# ydcF Protein YdcF in Escherichia coli

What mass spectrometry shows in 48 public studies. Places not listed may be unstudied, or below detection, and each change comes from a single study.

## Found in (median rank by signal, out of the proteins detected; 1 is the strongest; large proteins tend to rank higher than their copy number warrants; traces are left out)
• cultured cells (Escherichia coli with Escherichia phage hildybeyeler)  #980 of 2400 (1 study)
• cultured cells  #960 of 1900 (38 studies, middle half 780 to 1100)
• biofilm  #1200 of 2100 (2 studies, 930 to 1500)
• cultured cells (Escherichia coli with Escherichia virus T7)  #1700 of 2700 (1 study)

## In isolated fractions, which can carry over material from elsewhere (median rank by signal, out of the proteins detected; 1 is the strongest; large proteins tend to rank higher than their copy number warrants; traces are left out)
• cultured cells, soluble fraction  #530 of 2100 (1 study)
• cultured cells, insoluble fraction  #660 of 2200 (1 study)

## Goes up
• dnaKJ and lon deletion vs wild type, in Escherichia coli MG1655 cells grown in LB: 1.6-fold (n=2)
• early stationary phase vs exponential phase, in OOPS interphase (protein-RNA adducts) from UV-cross-linked Escherichia coli K-12 DH5α cells grown in M9LB medium: 1.4-fold (n=3)
• nitroxoline-resistant mutant M1 vs wild type, in Escherichia coli ATCC 25922 grown to early stationary phase in Mueller-Hinton broth: 2.1-fold (n=4)
• tusA deletion vs wild type, in Escherichia coli BW25113 cells grown anaerobically in LB with nitrate: 2.1-fold (n=3)
• mnmA deletion vs wild type, in Escherichia coli BW25113 cells grown anaerobically in LB with nitrate: 1.9-fold (n=3)
• stationary phase (22 h) vs exponential phase (3 h), in Escherichia coli BLR(DE3) cells grown in Luria Bertani broth: 6.7-fold (n=5)
• Resc4 expression vs natural metC expression, in soluble fraction of E. coli delta metC cells grown in minimal medium to stationary phase: 2-fold (n=3)

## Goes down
• periplasmic hGH production (Hbp signal peptide) vs empty vector, in Escherichia coli W3110 Δrha cells carrying a rhamnose-inducible expression vector, grown in LB: quantified only in empty vector (n=3)
• periplasmic hGH production (OmpA signal peptide) vs empty vector, in Escherichia coli W3110 Δrha cells carrying a rhamnose-inducible expression vector, grown in LB: quantified only in empty vector (n=3)
• periplasmic hGH production (PhoA signal peptide) vs empty vector, in Escherichia coli W3110 Δrha cells carrying a rhamnose-inducible expression vector, grown in LB: quantified only in empty vector (n=3)
• 90 min outgrowth vs stationary phase (0 min), in Escherichia coli K-12 cells growing in LB: 4.2-fold (n=2)
• nitroxoline-resistant mutant M10 vs wild type, in Escherichia coli ATCC 25922 grown to early stationary phase in Mueller-Hinton broth: 1.7-fold (n=4)
• 5x rnpA49 amplification vs rnpA49 parent, both at 40 C, in Escherichia coli K-12 MG1655 cultures: 1.3-fold (n=2)
• evolved K4Me2 vs K4e parental strain, during mevalonate production, in engineered formatotrophic Escherichia coli K4 strains carrying the mevalonate pathway plasmid: 2.2-fold (n=4)
• glucose plus casamino acids vs glucose only, wild type, in Escherichia coli BW25113 cells grown in M9 minimal medium: 2.2-fold (n=3)
• glucose plus casamino acids vs glucose only, argR deletion, in Escherichia coli BW25113 cells grown in M9 minimal medium: 1.7-fold (n=3)
• glucose plus casamino acids vs glucose only, strain LY177, in Escherichia coli cells grown in M9 minimal medium: 2.3-fold (n=3)

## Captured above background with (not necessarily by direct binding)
• RpoC-3xFLAG pull-down vs no-FLAG control pull-down, in anti-FLAG pull-downs from formaldehyde-crosslinked Escherichia coli MG1655 cultures: 4.5-fold (n=3)